L2HGDH – DAO domain-containing protein in Gallus gallus [A0A3Q2UCG6]

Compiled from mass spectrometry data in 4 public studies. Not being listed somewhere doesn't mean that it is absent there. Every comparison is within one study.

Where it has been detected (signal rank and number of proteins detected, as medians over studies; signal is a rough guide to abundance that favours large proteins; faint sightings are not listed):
- liver [#950 of 5300 (1 study)]
- brain [#4100 of 6300 (1 study)]

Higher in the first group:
- day 15 vs day 1 of chondrogenic culture, in chondrogenic micromass cultures from chicken embryonic limb bud chondroprogenitor cells: 1.9-fold (n=3)
- day 6 vs day 1 of chondrogenic culture, in chondrogenic micromass cultures from chicken embryonic limb bud chondroprogenitor cells: 2.2-fold (n=3)

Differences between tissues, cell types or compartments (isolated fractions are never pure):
- migrasomes (trypsin) vs cell body, in Gallus gallus embryo cells: 1.8-fold higher (n=2)